fmt, Methionyl-tRNA formyltransferase in Staphylococcus aureus

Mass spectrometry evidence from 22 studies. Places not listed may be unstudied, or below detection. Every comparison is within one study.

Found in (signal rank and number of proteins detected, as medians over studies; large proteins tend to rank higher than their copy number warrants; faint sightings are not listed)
cultured cells — rank 430 of 1300 (21 studies, middle half 330 to 530)

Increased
growth in milk vs growth on BHI, in Staphylococcus aureus JE2 (MRSA) cultures grown on agar: 1.6× (n=5)
growth in milk vs growth on bovine serum, in Staphylococcus aureus JE2 (MRSA) cultures grown on agar: 1.5× (n=5)

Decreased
monensin-resistant mutant 2 vs susceptible parent strain, in Staphylococcus aureus USA300 JE2 strains grown in Mueller-Hinton broth: 1.4× (n=2)
monensin-resistant mutant 3 vs susceptible parent strain, in Staphylococcus aureus USA300 JE2 strains grown in Mueller-Hinton broth: 1.3× (n=2)
16 h vs 3 h of growth, in secreted proteins from Staphylococcus aureus USA300 LAC cultures grown in TSB: 2.1× (n=4)